Oryza sativa Os07g0609000 (Os07g0609000 protein) [A0A0P0X8Q0]

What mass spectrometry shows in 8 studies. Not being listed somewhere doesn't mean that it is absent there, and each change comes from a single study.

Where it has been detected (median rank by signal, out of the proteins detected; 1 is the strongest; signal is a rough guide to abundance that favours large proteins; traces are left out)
- seedling; no. 310 of 4200 (1 study)
- leaf; no. 460 of 7700 (4 studies, 280 to 3300)
- shoot; no. 370 of 4300 (1 study)
- shoot (Oryza sativa with Rhizoctonia solani); no. 410 of 4300 (1 study)
- leaf (Oryza sativa with Schizotetranychus oryzae); no. 190 of 510 (1 study)
- cultured cells; no. 420 of 1900 (1 study)
- seed; no. 860 of 6000 (1 study)

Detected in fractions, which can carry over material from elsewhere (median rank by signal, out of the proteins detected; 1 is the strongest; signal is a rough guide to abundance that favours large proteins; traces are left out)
- mature grain, starch granules; no. 130 of 1200 (1 study)

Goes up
- leaves of greenhouse-grown Oryza sativa cv. Nipponbare plants | Schizotetranychus oryzae infestation vs control | 1.6x (n=3)